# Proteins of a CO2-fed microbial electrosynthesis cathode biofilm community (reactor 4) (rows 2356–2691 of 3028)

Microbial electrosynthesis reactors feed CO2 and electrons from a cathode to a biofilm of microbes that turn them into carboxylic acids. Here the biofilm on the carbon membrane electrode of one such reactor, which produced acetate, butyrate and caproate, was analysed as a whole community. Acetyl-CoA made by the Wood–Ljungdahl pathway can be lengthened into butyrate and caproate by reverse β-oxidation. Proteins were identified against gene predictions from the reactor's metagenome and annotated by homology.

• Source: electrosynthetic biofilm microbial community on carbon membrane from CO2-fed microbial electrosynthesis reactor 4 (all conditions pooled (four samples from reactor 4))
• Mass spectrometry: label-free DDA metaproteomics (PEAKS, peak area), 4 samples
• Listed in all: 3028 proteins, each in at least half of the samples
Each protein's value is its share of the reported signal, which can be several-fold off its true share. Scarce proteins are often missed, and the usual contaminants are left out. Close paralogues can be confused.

gene_or_accession	protein_name	share (ppm)	seen_in
DKPMEIEH_114258	UDP-galactopyranose mutase	3.1	3/4
DKPMEIEH_135650	hypothetical protein	3.1	3/4
DKPMEIEH_94125	D-3-phosphoglycerate dehydrogenase	3.1	2/4
DKPMEIEH_07669	Phosphoglucomutase	3.1	2/4
DKPMEIEH_02316	hypothetical protein	3.1	3/4
DKPMEIEH_97651	hypothetical protein	3.1	2/4
DKPMEIEH_98641	RNA polymerase sigma factor SigA	3.1	2/4
DKPMEIEH_140800	60 kDa chaperonin	3.1	2/4
DKPMEIEH_87229	hypothetical protein	3.1	2/4
DKPMEIEH_67248	Glyceraldehyde-3-phosphate dehydrogenase A	3	3/4
DKPMEIEH_141534	L-rhamnose isomerase	3	2/4
DKPMEIEH_37961	50S ribosomal protein L18	3	2/4
DKPMEIEH_119783	Dipeptidyl carboxypeptidase	3	3/4
DKPMEIEH_37955	50S ribosomal protein L14	3	3/4
DKPMEIEH_52551	Pyruvate synthase subunit PorB	3	3/4
DKPMEIEH_00347	Catalase	2.9	2/4
DKPMEIEH_19919	Catalase	2.9	2/4
DKPMEIEH_114519	Catalase	2.9	2/4
DKPMEIEH_131122	60 kDa chaperonin	2.9	2/4
DKPMEIEH_94033	hypothetical protein	2.9	2/4
DKPMEIEH_85988	hypothetical protein	2.9	3/4
DKPMEIEH_119010	Argininosuccinate synthase	2.9	2/4
DKPMEIEH_98644	UDP-glucose 4-epimerase	2.9	2/4
DKPMEIEH_86197	Monoacylglycerol lipase	2.9	2/4
DKPMEIEH_64963	Leucine- isoleucine- valine- threonine- and alanine-binding protein	2.9	3/4
DKPMEIEH_46069	Membrane lipoprotein TmpC	2.9	2/4
DKPMEIEH_112908	Ribosome hibernation promotion factor	2.8	2/4
DKPMEIEH_30621	SusD-like protein	2.8	2/4
DKPMEIEH_67411	Dipeptidyl carboxypeptidase	2.8	2/4
DKPMEIEH_39339	Transcription termination/antitermination protein NusA	2.8	2/4
DKPMEIEH_118558	DNA protection during starvation protein	2.8	2/4
DKPMEIEH_49919	V-type sodium ATPase subunit B	2.8	3/4
DKPMEIEH_171236	Heme oxygenase (mycobilin-producing)	2.8	3/4
DKPMEIEH_153022	Oligosaccharides import ATP-binding protein MsmX	2.8	2/4
DKPMEIEH_163911	hypothetical protein	2.8	2/4
DKPMEIEH_151191	Propionyl-CoA carboxylase beta chain	2.8	2/4
DKPMEIEH_164881	hypothetical protein	2.8	2/4
DKPMEIEH_20394	TonB-dependent receptor P3	2.7	2/4
DKPMEIEH_129052	hypothetical protein	2.7	3/4
DKPMEIEH_130474	Rubrerythrin	2.7	2/4
DKPMEIEH_141127	Protein RecA	2.7	2/4
DKPMEIEH_93909	HTH-type transcriptional regulator KipR	2.7	2/4
DKPMEIEH_78532	hypothetical protein	2.7	2/4
DKPMEIEH_116422	L-threonine 3-dehydrogenase	2.7	2/4
DKPMEIEH_127455	Elongation factor Tu	2.7	2/4
DKPMEIEH_87367	NADPH-flavin oxidoreductase	2.7	3/4
DKPMEIEH_38572	hypothetical protein	2.7	2/4
DKPMEIEH_86668	5-amino-6-(5-phospho-D-ribitylamino)uracil phosphatase YcsE	2.7	2/4
DKPMEIEH_98271	Dihydroxy-acid dehydratase	2.7	2/4
DKPMEIEH_38972	hypothetical protein	2.7	2/4
DKPMEIEH_86949	ATP-dependent Clp protease ATP-binding subunit ClpX	2.7	3/4
DKPMEIEH_97401	Vitamin B12-binding protein	2.6	3/4
DKPMEIEH_143124	hypothetical protein	2.6	2/4
DKPMEIEH_47443	hypothetical protein	2.6	2/4
DKPMEIEH_10897	Crotonobetainyl-CoA reductase	2.6	2/4
DKPMEIEH_123837	DNA-binding protein HRm	2.6	2/4
DKPMEIEH_38131	ATP-dependent zinc metalloprotease FtsH 4	2.6	2/4
DKPMEIEH_171692	Aspartate--tRNA(Asp/Asn) ligase	2.6	2/4
DKPMEIEH_98389	ATP-dependent zinc metalloprotease FtsH 4	2.6	2/4
DKPMEIEH_162653	Aldehyde-alcohol dehydrogenase	2.6	2/4
DKPMEIEH_170836	2-isopropylmalate synthase	2.6	2/4
DKPMEIEH_113921	hypothetical protein	2.6	2/4
DKPMEIEH_155063	hypothetical protein	2.6	2/4
DKPMEIEH_156144	ATP-dependent Clp protease ATP-binding subunit ClpX	2.6	2/4
DKPMEIEH_174338	ATP-dependent Clp protease ATP-binding subunit ClpX	2.6	2/4
DKPMEIEH_52270	ATP-dependent Clp protease ATP-binding subunit ClpX	2.6	2/4
DKPMEIEH_152464	ATP-dependent Clp protease ATP-binding subunit ClpX	2.6	2/4
DKPMEIEH_83378	hypothetical protein	2.6	2/4
DKPMEIEH_54893	DNA protection during starvation protein	2.6	2/4
DKPMEIEH_07202	Alpha-L-rhamnosidase	2.5	2/4
DKPMEIEH_119687	Methylmalonyl-CoA mutase large subunit	2.5	2/4
DKPMEIEH_37456	Pyruvate synthase subunit PorA	2.5	2/4
DKPMEIEH_37921	hypothetical protein	2.5	2/4
DKPMEIEH_40295	hypothetical protein	2.5	2/4
DKPMEIEH_103733	Tol-Pal system protein TolQ	2.5	2/4
DKPMEIEH_170408	ATP synthase epsilon chain	2.5	2/4
DKPMEIEH_111041	Putative binding protein	2.5	2/4
DKPMEIEH_86637	Polyisoprenyl-teichoic acid--peptidoglycan teichoic acid transferase TagU	2.5	2/4
DKPMEIEH_37595	Type-4 uracil-DNA glycosylase	2.5	2/4
DKPMEIEH_82267	Serine-pyruvate aminotransferase	2.5	2/4
DKPMEIEH_105176	hypothetical protein	2.5	3/4
DKPMEIEH_37917	Protein-arginine kinase	2.5	2/4
DKPMEIEH_82735	Ribosome hibernation promotion factor	2.5	2/4
DKPMEIEH_97921	Cytosol non-specific dipeptidase	2.4	2/4
DKPMEIEH_37066	hypothetical protein	2.4	2/4
DKPMEIEH_165877	Pyrophosphate--fructose 6-phosphate 1-phosphotransferase	2.4	2/4
DKPMEIEH_75588	Elongation factor G	2.4	2/4
DKPMEIEH_94000	putative glycine dehydrogenase (decarboxylating)	2.4	2/4
DKPMEIEH_148309	hypothetical protein	2.4	2/4
DKPMEIEH_127044	Membrane lipoprotein TmpC	2.4	3/4
DKPMEIEH_02498	hypothetical protein	2.4	2/4
DKPMEIEH_06195	hypothetical protein	2.4	2/4
DKPMEIEH_107100	hypothetical protein	2.4	2/4
DKPMEIEH_97376	hypothetical protein	2.4	2/4
DKPMEIEH_36846	Delta-aminolevulinic acid dehydratase	2.4	3/4
DKPMEIEH_08030	NADP-reducing hydrogenase subunit HndD	2.3	2/4
DKPMEIEH_53220	ATP-dependent Clp protease proteolytic subunit	2.3	2/4
DKPMEIEH_148361	4-deoxy-L-threo-5-hexosulose-uronate ketol-isomerase	2.3	2/4
DKPMEIEH_156599	hypothetical protein	2.3	2/4
DKPMEIEH_38852	RNA polymerase sigma factor SigA	2.3	2/4
DKPMEIEH_104576	hypothetical protein	2.3	2/4
DKPMEIEH_29819	Inositol 2-dehydrogenase/D-chiro-inositol 3-dehydrogenase	2.3	2/4
DKPMEIEH_83504	60 kDa chaperonin	2.3	3/4
DKPMEIEH_97081	hypothetical protein	2.3	2/4
DKPMEIEH_36341	hypothetical protein	2.3	2/4
DKPMEIEH_171201	CTP synthase	2.3	2/4
DKPMEIEH_38146	Tyrosine--tRNA ligase	2.3	2/4
DKPMEIEH_170246	50S ribosomal protein L2	2.3	2/4
DKPMEIEH_172237	Inosine-5'-monophosphate dehydrogenase	2.3	2/4
DKPMEIEH_98563	V-type ATP synthase subunit F	2.3	2/4
DKPMEIEH_89971	Arginine-binding extracellular protein ArtP	2.2	2/4
DKPMEIEH_36214	4-hydroxy-tetrahydrodipicolinate reductase	2.2	2/4
DKPMEIEH_98243	Putative peptidyl-prolyl cis-trans isomerase Cbf2	2.2	2/4
DKPMEIEH_176978	Elongation factor Tu	2.2	3/4
DKPMEIEH_77302	Glutaconyl-CoA decarboxylase subunit beta	2.2	2/4
DKPMEIEH_87251	Glycine betaine/carnitine/choline-binding protein OpuCC	2.2	2/4
DKPMEIEH_38074	2-hydroxy-3-oxopropionate reductase	2.2	2/4
DKPMEIEH_171310	putative phosphomannomutase	2.2	2/4
DKPMEIEH_97532	Phosphate acetyltransferase	2.2	2/4
DKPMEIEH_38847	Transcriptional repressor CcpN	2.2	2/4
DKPMEIEH_138953	Chemotaxis protein CheW	2.2	2/4
DKPMEIEH_08069	ATP synthase subunit c sodium ion specific	2.2	2/4
DKPMEIEH_91048	Citrate synthase	2.2	2/4
DKPMEIEH_68436	hypothetical protein	2.2	2/4
DKPMEIEH_129014	Phosphoenolpyruvate synthase	2.2	2/4
DKPMEIEH_148217	30S ribosomal protein S19	2.1	2/4
DKPMEIEH_170247	30S ribosomal protein S19	2.1	2/4
DKPMEIEH_89930	S-adenosylmethionine synthase	2.1	2/4
DKPMEIEH_79899	S-adenosylmethionine synthase	2.1	2/4
DKPMEIEH_87223	Putative acetolactate synthase small subunit	2.1	2/4
DKPMEIEH_79663	Acetolactate synthase small subunit	2.1	2/4
DKPMEIEH_63835	hypothetical protein	2.1	2/4
DKPMEIEH_43397	V-type sodium ATPase subunit B	2.1	2/4
DKPMEIEH_37660	UDP-N-acetylmuramoylalanine--D-glutamate ligase	2.1	2/4
DKPMEIEH_114271	Alcohol dehydrogenase	2.1	3/4
DKPMEIEH_148238	L-2 3-butanediol dehydrogenase	2.1	2/4
DKPMEIEH_38533	Delta(1)-pyrroline-2-carboxylate reductase	2.1	2/4
DKPMEIEH_114270	Alcohol dehydrogenase	2.1	2/4
DKPMEIEH_73037	Fatty acid oxidation complex subunit alpha	2.1	2/4
DKPMEIEH_49313	Arginine-binding extracellular protein ArtP	2.1	2/4
DKPMEIEH_38855	GTP cyclohydrolase 1 type 2	2.1	2/4
DKPMEIEH_32198	Glyoxylate/hydroxypyruvate reductase A	2	2/4
DKPMEIEH_39080	hypothetical protein	2	2/4
DKPMEIEH_89990	Glutaconyl-CoA decarboxylase subunit alpha	2	2/4
DKPMEIEH_48933	10 kDa chaperonin	2	2/4
DKPMEIEH_97775	hypothetical protein	2	3/4
DKPMEIEH_39282	Coenzyme A biosynthesis bifunctional protein CoaBC	2	3/4
DKPMEIEH_63627	putative protein	2	2/4
DKPMEIEH_89188	4-hydroxy-3-methylbut-2-enyl diphosphate reductase	2	2/4
DKPMEIEH_49804	4-hydroxy-3-methylbut-2-enyl diphosphate reductase	2	2/4
DKPMEIEH_157958	Reverse rubrerythrin-1	2	2/4
DKPMEIEH_75717	Branched-chain-amino-acid aminotransferase	2	2/4
DKPMEIEH_125950	Dihydroanticapsin 7-dehydrogenase	2	2/4
DKPMEIEH_151195	Methylmalonyl-CoA mutase	2	2/4
DKPMEIEH_43323	10 kDa chaperonin	2	2/4
DKPMEIEH_174974	Polyribonucleotide nucleotidyltransferase	2	3/4
DKPMEIEH_109178	Transcription termination/antitermination protein NusG	2	2/4
DKPMEIEH_97578	hypothetical protein	2	3/4
DKPMEIEH_134314	ATP synthase subunit alpha	2	3/4
DKPMEIEH_177737	hypothetical protein	2	4/4
DKPMEIEH_86886	hypothetical protein	2	2/4
DKPMEIEH_15089	Pyruvate:ferredoxin oxidoreductase	2	3/4
DKPMEIEH_162394	L-methionine gamma-lyase	2	2/4
DKPMEIEH_19541	Porin B	1.9	2/4
DKPMEIEH_93262	Elongation factor G	1.9	3/4
DKPMEIEH_112885	hypothetical protein	1.9	2/4
DKPMEIEH_90607	DNA-directed RNA polymerase subunit alpha	1.9	3/4
DKPMEIEH_97935	hypothetical protein	1.9	2/4
DKPMEIEH_97321	Central glycolytic genes regulator	1.9	2/4
DKPMEIEH_38720	Molybdopterin molybdenumtransferase	1.9	2/4
DKPMEIEH_28613	DNA-directed RNA polymerase subunit beta	1.9	3/4
DKPMEIEH_76363	Acid shock protein	1.9	2/4
DKPMEIEH_98537	Putative oxidoreductase YgfK	1.9	2/4
DKPMEIEH_115945	ATP synthase subunit alpha	1.9	2/4
DKPMEIEH_36880	Peptidase T	1.8	2/4
DKPMEIEH_37418	hypothetical protein	1.8	2/4
DKPMEIEH_86347	Tyrosine--tRNA ligase	1.8	2/4
DKPMEIEH_170181	Phosphoribosylformylglycinamidine synthase subunit PurL	1.8	2/4
DKPMEIEH_38598	Deoxyribose-phosphate aldolase	1.8	2/4
DKPMEIEH_37739	Malonyl CoA-acyl carrier protein transacylase	1.8	2/4
DKPMEIEH_87245	hypothetical protein	1.8	2/4
DKPMEIEH_39217	Imidazole glycerol phosphate synthase subunit HisF	1.8	3/4
DKPMEIEH_35864	hypothetical protein	1.8	2/4
DKPMEIEH_175658	Inositol 2-dehydrogenase/D-chiro-inositol 3-dehydrogenase	1.8	3/4
DKPMEIEH_37992	Butyrate kinase 2	1.8	2/4
DKPMEIEH_28396	Cytochrome c6	1.8	2/4
DKPMEIEH_91233	Trigger factor	1.8	2/4
DKPMEIEH_08043	Thioredoxin	1.8	2/4
DKPMEIEH_97656	Methionine import ATP-binding protein MetN	1.8	2/4
DKPMEIEH_23893	Crotonobetainyl-CoA reductase	1.8	2/4
DKPMEIEH_00995	Fumarate reductase flavoprotein subunit	1.8	2/4
DKPMEIEH_144201	Fumarate reductase flavoprotein subunit	1.8	2/4
DKPMEIEH_92594	Fumarate reductase flavoprotein subunit	1.8	2/4
DKPMEIEH_137304	Fumarate reductase flavoprotein subunit	1.8	2/4
DKPMEIEH_128530	Pyruvate:ferredoxin oxidoreductase	1.8	4/4
DKPMEIEH_29113	hypothetical protein	1.8	2/4
DKPMEIEH_159839	hypothetical protein	1.8	2/4
DKPMEIEH_151760	hypothetical protein	1.8	2/4
DKPMEIEH_112085	hypothetical protein	1.8	2/4
DKPMEIEH_73374	hypothetical protein	1.8	2/4
DKPMEIEH_31436	ATP synthase gamma chain	1.7	2/4
DKPMEIEH_31443	ATP synthase gamma chain	1.7	2/4
DKPMEIEH_86221	Glutamine synthetase	1.7	2/4
DKPMEIEH_162353	Thioredoxin	1.7	2/4
DKPMEIEH_37950	50S ribosomal protein L22	1.7	2/4
DKPMEIEH_103532	TonB-dependent receptor P39	1.7	2/4
DKPMEIEH_151221	Ribose-phosphate pyrophosphokinase	1.7	3/4
DKPMEIEH_114941	O-acetylserine sulfhydrylase	1.7	3/4
DKPMEIEH_54539	Superoxide dismutase	1.7	2/4
DKPMEIEH_57621	hypothetical protein	1.7	2/4
DKPMEIEH_36518	Putative sensory transducer protein YfmS	1.7	2/4
DKPMEIEH_35957	putative FAD-linked oxidoreductase	1.7	4/4
DKPMEIEH_35870	hypothetical protein	1.7	2/4
DKPMEIEH_131400	hypothetical protein	1.7	2/4
DKPMEIEH_83678	TonB-dependent receptor SusC	1.7	2/4
DKPMEIEH_65205	TonB-dependent receptor SusC	1.7	2/4
DKPMEIEH_93137	Tryptophanase 1	1.7	2/4
DKPMEIEH_37740	NADH:quinone reductase	1.7	2/4
DKPMEIEH_37685	Foldase protein PrsA 1	1.7	2/4
DKPMEIEH_38893	Phosphoribosylformylglycinamidine cyclo-ligase	1.7	2/4
DKPMEIEH_115591	Formate-dependent phosphoribosylglycinamide formyltransferase	1.7	2/4
DKPMEIEH_116381	Taurine--pyruvate aminotransferase	1.6	2/4
DKPMEIEH_78378	Succinate-semialdehyde dehydrogenase	1.6	2/4
DKPMEIEH_85815	DNA gyrase subunit A	1.6	3/4
DKPMEIEH_34882	Flavohemoprotein	1.6	2/4
DKPMEIEH_97669	hypothetical protein	1.6	2/4
DKPMEIEH_104505	Phosphoserine aminotransferase	1.6	3/4
DKPMEIEH_25690	Calcium-transporting ATPase 1	1.6	2/4
DKPMEIEH_170609	Valine--tRNA ligase	1.6	2/4
DKPMEIEH_87273	4-hydroxy-tetrahydrodipicolinate reductase	1.6	2/4
DKPMEIEH_57718	Glycerol kinase	1.6	2/4
DKPMEIEH_136126	hypothetical protein	1.6	2/4
DKPMEIEH_169301	hypothetical protein	1.6	2/4
DKPMEIEH_44683	hypothetical protein	1.6	2/4
DKPMEIEH_57442	Bacterial non-heme ferritin	1.6	2/4
DKPMEIEH_171503	Dihydroorotase	1.6	2/4
DKPMEIEH_67137	Phosphoenolpyruvate carboxykinase (ATP)	1.6	3/4
DKPMEIEH_56275	Dihydrolipoyllysine-residue acetyltransferase component of pyruvate dehydrogenase complex	1.6	2/4
DKPMEIEH_87010	Fatty acid ABC transporter ATP-binding/permease protein	1.6	2/4
DKPMEIEH_137161	Aspartate-semialdehyde dehydrogenase	1.6	2/4
DKPMEIEH_64648	Aspartate-semialdehyde dehydrogenase	1.6	2/4
DKPMEIEH_84585	Aspartate-semialdehyde dehydrogenase	1.6	2/4
DKPMEIEH_37440	hypothetical protein	1.6	2/4
DKPMEIEH_37448	hypothetical protein	1.6	2/4
DKPMEIEH_29358	Tryptophan synthase beta chain	1.6	2/4
DKPMEIEH_64364	O-acetylserine sulfhydrylase	1.6	2/4
DKPMEIEH_85971	hypothetical protein	1.6	2/4
DKPMEIEH_80023	hypothetical protein	1.6	2/4
DKPMEIEH_90599	Protein translocase subunit SecY	1.6	3/4
DKPMEIEH_27747	10 kDa chaperonin	1.6	2/4
DKPMEIEH_27740	10 kDa chaperonin	1.6	2/4
DKPMEIEH_154179	Single-stranded DNA-binding protein	1.5	2/4
DKPMEIEH_172427	Protein translocase subunit SecA	1.5	2/4
DKPMEIEH_137407	Protein translocase subunit SecA	1.5	2/4
DKPMEIEH_99963	Protein translocase subunit SecA	1.5	2/4
DKPMEIEH_122965	Protein translocase subunit SecA	1.5	2/4
DKPMEIEH_121394	Protein translocase subunit SecA	1.5	2/4
DKPMEIEH_06285	Triosephosphate isomerase	1.5	3/4
DKPMEIEH_36344	Caffeyl-CoA reductase-Etf complex subunit CarD	1.5	2/4
DKPMEIEH_03587	Universal stress protein/MSMEI_3859	1.5	2/4
DKPMEIEH_50637	ATP synthase subunit alpha	1.5	2/4
DKPMEIEH_37682	Phosphoribosyl-ATP pyrophosphatase	1.5	2/4
DKPMEIEH_97535	hypothetical protein	1.5	2/4
DKPMEIEH_86726	putative pyridine nucleotide-disulfide oxidoreductase RclA	1.5	3/4
DKPMEIEH_126082	Protein translocase subunit SecY	1.5	2/4
DKPMEIEH_86447	Protein translocase subunit SecY	1.5	2/4
DKPMEIEH_07132	Protein translocase subunit SecY	1.5	2/4
DKPMEIEH_65617	1-pyrroline-5-carboxylate dehydrogenase 2	1.5	2/4
DKPMEIEH_36524	ABC transporter ATP-binding protein YtrB	1.5	2/4
DKPMEIEH_08648	putative protein	1.5	2/4
DKPMEIEH_98366	putative tRNA sulfurtransferase	1.5	2/4
DKPMEIEH_105199	Protein LemA	1.4	2/4
DKPMEIEH_07845	Glycerol dehydrogenase	1.4	2/4
DKPMEIEH_143245	hypothetical protein	1.4	2/4
DKPMEIEH_38573	Nicotinate-nucleotide pyrophosphorylase [carboxylating]	1.4	2/4
DKPMEIEH_94199	hypothetical protein	1.4	2/4
DKPMEIEH_156724	Electron transfer flavoprotein-ubiquinone oxidoreductase	1.4	2/4
DKPMEIEH_22021	Phosphoserine aminotransferase	1.4	2/4
DKPMEIEH_105190	Phosphoserine aminotransferase	1.4	2/4
DKPMEIEH_141541	1-deoxy-D-xylulose-5-phosphate synthase	1.4	2/4
DKPMEIEH_22204	1-deoxy-D-xylulose-5-phosphate synthase	1.4	2/4
DKPMEIEH_37661	Glycine--tRNA ligase	1.4	2/4
DKPMEIEH_94193	hypothetical protein	1.4	2/4
DKPMEIEH_129657	Elongation factor Tu	1.4	3/4
DKPMEIEH_103487	ATP synthase subunit beta	1.4	4/4
DKPMEIEH_168556	TonB-dependent receptor SusC	1.4	2/4
DKPMEIEH_96050	Aminomethyltransferase	1.4	2/4
DKPMEIEH_37565	Proline racemase	1.4	2/4
DKPMEIEH_59246	Phosphoglucomutase	1.4	2/4
DKPMEIEH_97765	Aminodeoxychorismate synthase component 1	1.4	2/4
DKPMEIEH_94957	2 3-bisphosphoglycerate-dependent phosphoglycerate mutase	1.4	2/4
DKPMEIEH_137138	L-glutamine:2-deoxy-scyllo-inosose aminotransferase	1.4	2/4
DKPMEIEH_155558	hypothetical protein	1.4	2/4
DKPMEIEH_39030	hypothetical protein	1.4	2/4
DKPMEIEH_128326	Phosphoglycerate kinase	1.4	2/4
DKPMEIEH_86498	Phosphate acetyltransferase	1.4	2/4
DKPMEIEH_119721	putative lipoprotein YiaD	1.3	2/4
DKPMEIEH_58124	putative lipoprotein YiaD	1.3	2/4
DKPMEIEH_26265	hypothetical protein	1.3	2/4
DKPMEIEH_39112	Ribosome-binding ATPase YchF	1.3	2/4
DKPMEIEH_38694	Vitamin B12-dependent ribonucleotide reductase	1.3	2/4
DKPMEIEH_08960	Propanediol utilization protein PduB	1.3	4/4
DKPMEIEH_86213	Glutamine synthetase	1.3	2/4
DKPMEIEH_49908	putative M18 family aminopeptidase 1	1.3	2/4
DKPMEIEH_167052	hypothetical protein	1.3	2/4
DKPMEIEH_36714	putative N-acetyl-LL-diaminopimelate aminotransferase	1.3	2/4
DKPMEIEH_171832	UDP-galactopyranose mutase	1.3	2/4
DKPMEIEH_171308	NAD(P)H dehydrogenase (quinone)	1.3	2/4
DKPMEIEH_35887	Na(+)-translocating NADH-quinone reductase subunit F	1.3	2/4
DKPMEIEH_162441	Trigger factor	1.3	3/4
DKPMEIEH_36146	Acetyl-CoA acetyltransferase	1.3	2/4
DKPMEIEH_170813	Phosphate acetyltransferase	1.2	2/4
DKPMEIEH_118367	Oxaloacetate decarboxylase alpha chain	1.2	2/4
DKPMEIEH_101410	2-oxoglutarate carboxylase large subunit	1.2	2/4
DKPMEIEH_128881	Thioredoxin	1.2	2/4
DKPMEIEH_121433	Fructose-bisphosphate aldolase	1.2	2/4
DKPMEIEH_98257	hypothetical protein	1.2	2/4
DKPMEIEH_87276	PTS system glucose-specific EIICBA component	1.2	2/4
DKPMEIEH_37824	Chromosomal replication initiator protein DnaA	1.2	2/4
DKPMEIEH_49296	(R)-2-hydroxyglutaryl-CoA dehydratase subunit beta	1.2	2/4
DKPMEIEH_36138	Ferredoxin-dependent glutamate synthase 1	1.2	2/4
DKPMEIEH_127454	Elongation factor G	1.2	2/4
DKPMEIEH_111635	hypothetical protein	1.2	2/4
DKPMEIEH_118716	Transketolase	1.2	2/4
DKPMEIEH_28960	hypothetical protein	1.2	2/4
DKPMEIEH_38888	Arylesterase	1.2	2/4
DKPMEIEH_123660	4-deoxy-L-threo-5-hexosulose-uronate ketol-isomerase	1.2	2/4
DKPMEIEH_67111	4-deoxy-L-threo-5-hexosulose-uronate ketol-isomerase	1.2	2/4
DKPMEIEH_95048	hypothetical protein	1.2	2/4
DKPMEIEH_159152	hypothetical protein	1.2	2/4
DKPMEIEH_27539	putative lipoprotein YiaD	1.2	2/4
DKPMEIEH_94084	Aspartate--tRNA(Asp/Asn) ligase	1.2	2/4
DKPMEIEH_86620	Carbamoyl-phosphate synthase small chain	1.2	2/4
DKPMEIEH_131507	Corrinoid adenosyltransferase	1.2	2/4
DKPMEIEH_86474	hypothetical protein	1.2	2/4
DKPMEIEH_95718	Alkyl hydroperoxide reductase C	1.2	2/4